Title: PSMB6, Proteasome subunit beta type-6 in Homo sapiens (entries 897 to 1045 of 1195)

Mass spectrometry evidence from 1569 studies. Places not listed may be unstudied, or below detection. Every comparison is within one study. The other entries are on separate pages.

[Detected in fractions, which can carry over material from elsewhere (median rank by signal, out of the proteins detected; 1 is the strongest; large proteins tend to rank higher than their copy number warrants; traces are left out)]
  melanoma cells, 40S ribosomal subunits [rank 100 of 460 (1 study)]
  foreskin fibroblasts, nucleus [rank 320 of 4500 (1 study)]
  spinal microtissues, culture medium [rank 140 of 830 (1 study)]
  pancreatic ductal adenocarcinoma cells, secretome [rank 270 of 3100 (1 study)]
  RKO cells, culture medium [rank 240 of 2200 (1 study)]
  DiFi cells, extracellular nanoparticles [rank 180 of 1300 (1 study)]
  foreskin fibroblasts, cytoplasm [rank 390 of 5900 (1 study)]
  HEK293 cells, culture medium [rank 260 of 2500 (1 study)]
  HT-29 cells, culture medium [rank 240 of 2200 (1 study)]
  Man-13 embryonic stem cells, culture medium [rank 250 of 2300 (1 study)]
  NGP cells, plasma membrane [rank 400 of 5500 (1 study)]
  U2OS cells, nucleus [rank 310 of 3100 (1 study)]
  frontal cortex, sarkosyl-insoluble fraction [rank 260 of 2100 (1 study)]
  breast fibroblasts, extracellular vesicles [rank 190 of 1100 (1 study)]
  AC16 cells, extracellular vesicles [rank 260 of 2000 (1 study)]
  MCF-7 cells, culture medium [rank 140 of 580 (1 study)]
  hippocampus, lysis buffer extract [rank 380 of 4300 (1 study)]
  H1299 cells, nuclear inclusions [rank 340 of 3300 (1 study)]
  induced pluripotent stem cells, culture medium [rank 240 of 1600 (1 study)]
  HEK293F cells, nucleus [rank 430 of 5100 (1 study)]
  Jurkat cells, extracellular vesicles [rank 340 of 3100 (2 studies, 290 to 380)]
  HUVEC, culture medium [rank 350 of 3100 (1 study)]
  16HBE14o- cells, extracellular vesicles [rank 190 of 830 (1 study)]
  HCT116 cells, cytoplasm [rank 370 of 3200 (1 study)]
  RL95-2 cells, extracellular vesicles [rank 250 of 1400 (1 study)]
  kidney organoids, cellular fraction [rank 420 of 4100 (1 study)]
  MHCC97L cells, culture medium [rank 220 of 1100 (1 study)]
  MIA PaCa-2 cells, culture medium [rank 330 of 2500 (3 studies, 260 to 350)]
  colorectal cancer organoids, culture medium [rank 400 of 3700 (1 study)]
  U2OS cells, mitochondria-enriched membranes [rank 430 of 3900 (1 study)]
  endometrial tumor, extracellular vesicles [rank 210 of 900 (1 study)]
  cerebrospinal fluid, bead-enriched fraction [rank 270 of 1500 (1 study)]
  MDA-MB-231 cells, cytosol [rank 460 of 4200 (1 study)]
  MEG-01 cells, secretome [rank 340 of 2300 (1 study)]
  HCT116 cells, culture medium [rank 350 of 2400 (2 studies, 170 to 530)]
  Caco-2 cells, culture medium [rank 330 of 2100 (2 studies, 180 to 470)]
  HCT116 cells, extracellular vesicles [rank 310 of 1800 (1 study)]
  pancreatic stellate cells, culture medium [rank 340 of 2100 (1 study)]
  fibroblasts, cytosol (Homo sapiens with Murine respirovirus) [rank 560 of 5900 (1 study)]
  neuroblastoma tumoroids, culture medium [rank 260 of 1200 (1 study)]
  breast cancer cell lines, culture medium [rank 290 of 1500 (1 study)]
  engineered vascular tissue, soluble extract [rank 680 of 8100 (1 study)]
  HEK293 cells, extracellular vesicles [rank 210 of 770 (1 study)]
  brain microvascular endothelial cells, extracellular vesicles [rank 300 of 1500 (2 studies, 210 to 380)]
  vascular smooth muscle cells, extracellular vesicles [rank 480 of 3900 (1 study)]
  THP-1 macrophages, culture medium [rank 260 of 1100 (2 studies)]
  fibroblasts, cytosol [rank 610 of 6100 (1 study)]
  KM12L4a cells, culture medium [rank 420 of 2700 (1 study)]
  N/TERT keratinocytes, culture medium [rank 220 of 740 (1 study)]
  BEAS-2B cells, cytoplasm [rank 500 of 3800 (1 study)]
  PLB-985 cells, extracellular vesicles [rank 320 of 1500 (1 study)]
  PLB-985 cells, extracellular vesicles (Homo sapiens with Aspergillus fumigatus) [rank 320 of 1500 (1 study)]
  MDA-MB-231 cells, extracellular vesicles [rank 360 of 1900 (3 studies, 120 to 580)]
  brain microvascular endothelial cells, culture medium [rank 340 of 1700 (1 study)]
  umbilical vein endothelial cells, mitochondria [rank 450 of 2900 (1 study)]
  PANC-1 cells, culture medium [rank 450 of 2800 (1 study)]
  C-33 A cells, cytoplasm [rank 410 of 2300 (1 study)]
  myotubes, culture medium [rank 430 of 2500 (1 study)]
  keratinocytes, culture medium [rank 330 of 1400 (2 studies, 310 to 350)]
  brain microvascular endothelial cells, extracellular vesicles (Homo sapiens with Escherichia coli) [rank 310 of 1200 (1 study)]
  umbilical vein endothelial cells, mitochondria (Homo sapiens with Acinetobacter baumannii) [rank 460 of 2600 (1 study)]
  A549 cells, late endosomes (Homo sapiens with Influenza A virus) [rank 780 of 7200 (1 study)]
  MIA PaCa-2 cells, membranes [rank 440 of 2300 (1 study)]
  adipocytes, culture medium [rank 380 of 1600 (1 study)]
  neuroblastoma xenograft, plasma membrane [rank 640 of 4300 (1 study)]
  hippocampus, RIPA buffer extract [rank 630 of 4200 (1 study)]
  HIPEC cells, extracellular vesicles (Homo sapiens with Human betaherpesvirus 5) [rank 470 of 2300 (1 study)]
  HPDE cells, culture medium [rank 440 of 2000 (1 study)]
  MCF-7 cells, extracellular vesicles [rank 460 of 2100 (3 studies, 310 to 570)]
  glioblastoma cells, culture medium [rank 480 of 2300 (2 studies, 340 to 620)]
  3D bone model, culture medium [rank 490 of 2300 (1 study)]
  JEG-3 cells, extracellular vesicles (Homo sapiens with Zika virus) [rank 410 of 1600 (1 study)]
  dental pulp stem cells, culture medium [rank 490 of 2300 (1 study)]
  JEG-3 cells, extracellular vesicles [rank 430 of 1600 (1 study)]
  LoVo cells, extracellular vesicles [rank 470 of 2000 (1 study)]
  HEK293 cells, cytosol [rank 630 of 3500 (1 study)]
  stem cells from human exfoliated deciduous teeth, culture medium [rank 490 of 2100 (1 study)]
  fetal cortex cerebroids, cellular CHAPS-soluble fraction [rank 560 of 2700 (1 study)]
  HT-29 cells, extracellular vesicles [rank 520 of 2300 (1 study)]
  middle frontal gyrus, membranes [rank 440 of 1700 (1 study)]
  virions (Human betaherpesvirus 5 with Homo sapiens) [rank 570 of 2800 (1 study)]
  NLF cells, plasma membrane [rank 720 of 4300 (1 study)]
  seminal plasma, extracellular vesicles [rank 520 of 2200 (1 study)]
  retina, lysis buffer extract [rank 740 of 4400 (1 study)]
  bone marrow mesenchymal stromal cells, culture medium [rank 490 of 1900 (1 study)]
  fibroblasts, culture medium [rank 460 of 1700 (1 study)]
  induced pluripotent stem cells, mitochondria-enriched membranes [rank 650 of 3300 (1 study)]
  liver, RIPA-soluble fraction [rank 540 of 2200 (1 study)]
  16HBE14o- cells, microvesicles (Homo sapiens with Mycobacteroides abscessus) [rank 770 of 4500 (1 study)]
  kidney organoids, extracellular matrix [rank 690 of 3500 (1 study)]
  iPSC-derived astrocytes, extracellular vesicles [rank 700 of 3600 (1 study)]
  HEK293 cells, soluble fraction [rank 760 of 4300 (1 study)]
  colorectal cancer cell lines, culture medium [rank 750 of 4100 (1 study)]
  DOK cells, migrasomes [rank 560 of 2300 (1 study)]
  iPSC-derived motor neurons, synaptosomes [rank 700 of 3300 (1 study)]
  MDA-MB-231 cells, sheddome supernatant [rank 560 of 2100 (1 study)]
  HIPEC cells, extracellular vesicles [rank 580 of 2200 (1 study)]
  liver, microsomes [rank 780 of 3800 (1 study)]
  MDA-MB-231 cells, culture medium [rank 630 of 2500 (2 studies, 500 to 750)]
  lung cancer cell lines, culture medium [rank 830 of 4100 (1 study)]
  SH-SY5Y cells, cell surface [rank 620 of 2300 (1 study)]
  WI-26 fibroblasts, culture medium [rank 580 of 2000 (1 study)]
  HEK293F cells, sucrose cushion pellet [rank 590 of 2000 (1 study)]
  NBL-S cells, plasma membrane [rank 910 of 4800 (1 study)]
  pancreatic cancer cell lines, culture medium [rank 720 of 2900 (2 studies, 480 to 960)]
  HNSCC cell lines, culture medium [rank 730 of 3000 (1 study)]
  SH-SY5Y cells, plasma membrane [rank 910 of 4600 (1 study)]
  iPSC-derived astrocytes, extracellular vesicles (Homo sapiens with JC polyomavirus) [rank 850 of 3600 (1 study)]
  IMR-5 cells, plasma membrane [rank 990 of 4500 (1 study)]
  fibroblasts, mitochondria-enriched membranes [rank 830 of 3100 (1 study)]
  HEK293F cells, microsomes [rank 910 of 3500 (1 study)]
  HEK293T cells, lysosomes [rank 800 of 2700 (1 study)]
  cancer-associated fibroblasts, culture medium [rank 990 of 4100 (1 study)]
  BEAS-2B cells, nucleus [rank 940 of 3600 (1 study)]
  K562 cells, NP-40-soluble fraction [rank 1200 of 5400 (1 study)]
  16HBE14o- cells, microvesicles [rank 990 of 3800 (1 study)]
  A549 cells, early endosomes (Homo sapiens with Influenza A virus) [rank 1400 of 7400 (1 study)]
  HCT116 cells, nucleus [rank 1000 of 3500 (1 study)]
  HEK293T cells, microsomes [rank 1400 of 6400 (1 study)]
  HCT116 cells, membranes [rank 1100 of 3800 (1 study)]
  retina, RIPA buffer extract [rank 1200 of 4600 (1 study)]
  NB-EBC1 cells, plasma membrane [rank 1400 of 5000 (1 study)]
  Huh7 cells, cytoplasm [rank 1500 of 5700 (1 study)]
  HEK293 cells, mitochondria [rank 1700 of 7000 (2 studies, 1400 to 2000)]
  angular gyrus, sarkosyl-insoluble fraction [rank 1900 of 7500 (1 study)]

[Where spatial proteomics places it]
  proteasome [Flp-In 293 cells, U2OS cells, HEK293 cells, iPSC-CMs, CFBE41o- cells, A549 cells]

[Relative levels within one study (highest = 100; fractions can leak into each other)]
  hepatic stellate cells 100, hepatocytes 86, liver sinusoidal endothelial cells 72, Kupffer cells 6
  U-937 cells 100, HEL92.1.7 cells 100, SD-1 cells 91, OCI-AML5 cells 87, down to ML-2 cells 36
  adipocytes 100, white adipose tissue 86, stromal vascular fraction 46
  MIA PaCa-2 cells 100, AsPC-1 cells 57, HPAC cells 56, PANC-1 cells 53, down to Panc 10.05 cells 31
  PH5CH-LTm cells 100, PH5CM-LTb1 cells 99, Hep3B cells 83, Huh7 cells 81, down to SNU-387 cells 48
  GIN31 cells 100, GIN8 cells 73, astrocytes 57, GIN28 cells 36
  red blood cells 100, reticulocytes 79, bone marrow reticulocytes 17
  fractions of neural stem cells: cytosol 100, whole 83, nucleus 20
  fractions of DiFi cells: heavy extracellular vesicles 100, non-vesicular fraction 46, extracellular vesicles 16
  fractions of HEK293T cells: microsomes 100, whole 63, REEP5-positive ER membrane vesicles 48
  fractions of HEK293T cells: microsomes 100, whole 56, SEC61b-positive ER membrane vesicles 36
  fractions of MDA-MB-231 cells: large extracellular vesicles 100, blebbisomes 92, motile vesicles 55, small extracellular vesicles 28

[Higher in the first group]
  PeS-9 (4 µM, 48 h) vs DMSO vehicle — human 22Rv1 prostate cancer cells — 1.5x (n=3)
  term vs second trimester gestation — extracellular vesicles isolated from human amniotic fluid — 2.2x (n=6)
  EBV infection (2 days) vs uninfected — primary B cells isolated from human peripheral blood and cultured — 4.1x (n=3)
  EBV infection (4 days) vs uninfected — primary B cells isolated from human peripheral blood and cultured — 5.6x (n=3)
  EBV infection (7 days) vs uninfected — primary B cells isolated from human peripheral blood and cultured — 4.5x (n=3)
  EBV infection (14 days) vs uninfected — primary B cells isolated from human peripheral blood and cultured — 4.3x (n=3)
  EBV infection (28 days) vs uninfected — primary B cells isolated from human peripheral blood and cultured — 3.5x (n=3)
  COVID-19 patients vs healthy controls — high-abundance-protein-depleted serum from adult humans — 1.4x (n=7)
  SARS-CoV-2 infection (24 h) vs mock — human Calu-3 cells — 1.5x (n=3)
  48 h after BCR stimulation vs before stimulation — primary chronic lymphocytic leukemia B cells from peripheral blood of patients, cultured ex vivo — 1.8x (n=6)
  96 h after BCR stimulation vs before stimulation — primary chronic lymphocytic leukemia B cells from peripheral blood of patients, cultured ex vivo — 2.5x (n=6)